## RCC2 (RCC2 protein), Bos taurus

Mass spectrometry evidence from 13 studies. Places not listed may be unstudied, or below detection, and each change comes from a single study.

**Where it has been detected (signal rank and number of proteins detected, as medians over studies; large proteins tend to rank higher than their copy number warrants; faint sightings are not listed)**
- MDBK cells: #440 of 3100 (1 study)
- myoblasts: #560 of 4800 (1 study)
- MDBK cells (Bos taurus with Caprine alphaherpesvirus 1): #490 of 3100 (1 study)
- rumen epithelium: #530 of 3000 (1 study)
- blastocyst: #680 of 2200 (2 studies, 470 to 900)
- milk somatic cells: #710 of 1500 (1 study)
- arcuate nucleus: #1700 of 4300 (1 study)
- testis: #1800 of 4400 (1 study)
- cumulus cells: #1300 of 2100 (1 study)
- submandibular gland: #1700 of 3100 (1 study)
- anterior pituitary: #2000 of 3800 (1 study)
- granulosa cells: #2700 of 4100 (1 study)

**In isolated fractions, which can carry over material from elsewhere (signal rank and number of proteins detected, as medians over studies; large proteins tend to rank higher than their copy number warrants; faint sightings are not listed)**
- endometrium, decellularized extracellular matrix: #410 of 1900 (1 study)

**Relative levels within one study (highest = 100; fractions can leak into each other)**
- endometrium decellularized extracellular matrix 100, ovarian cortex decellularized extracellular matrix 50, ovarian medulla decellularized extracellular matrix 39, oviduct decellularized extracellular matrix 37

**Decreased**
- primary bovine myoblast lines derived from skeletal muscle and expanded in culture | conventional differentiation medium vs undifferentiated myoblasts in myoblast medium | 2.4× (n=2)

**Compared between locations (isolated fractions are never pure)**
- Bos taurus decellularized extracellular matrix | endometrium vs oviduct | 2.7× higher (n=10)